## Apolipoprotein B editing complex 2 (Predicted), isoform CRA_a (Apobec2) in Rattus norvegicus

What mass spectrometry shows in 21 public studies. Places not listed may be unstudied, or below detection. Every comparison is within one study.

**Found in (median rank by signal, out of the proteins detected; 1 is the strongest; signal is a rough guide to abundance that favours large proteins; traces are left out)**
• skeletal muscle	#96 of 3400 (1 study)
• plantaris muscle	#190 of 1100 (1 study)
• tibialis anterior muscle	#190 of 640 (1 study)
• heart left ventricle	#460 of 3000 (4 studies, 360 to 1200)
• heart	#570 of 3300 (6 studies, 250 to 1300)
• right ventricle	#860 of 5300 (1 study)
• cardiomyocytes	#810 of 4000 (3 studies, 600 to 900)
• cerebrospinal fluid	#510 of 990 (1 study)
• atrial cardiomyocytes	#1100 of 4400 (1 study)
• right atrium	#1800 of 5700 (1 study)
• left atrium	#1800 of 5600 (1 study)
• left ventricle	#2700 of 5400 (1 study)
• primitive heart tube	#4500 of 7100 (1 study)

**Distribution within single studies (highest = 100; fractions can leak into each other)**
• right ventricle 100, left atrium 32, right atrium 31, left ventricle 11
• skeletal muscle 100, lung 1, testis 1

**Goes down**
• left ventricular myocardium of adult male Sprague-Dawley rats | 4 h after 13.5 min ischemia-reperfusion vs early time point, without preconditioning | 1.5× (n=8)
• neonatal rat ventricular myocytes in culture | Tbx18 transduction vs GFP transduction | 1.5× (n=5)

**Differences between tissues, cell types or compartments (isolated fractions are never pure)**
• Rattus norvegicus | cardiac fibroblasts vs cardiomyocytes | 46× lower (n=3)
• heart tissue of rats | left atrium vs left ventricle | 2.2× higher (n=3)
• heart tissue of rats | right atrium vs right ventricle | 3.2× lower (n=3)
• Rattus norvegicus | leg muscle vs kidney | quantified only in leg muscle (n=4)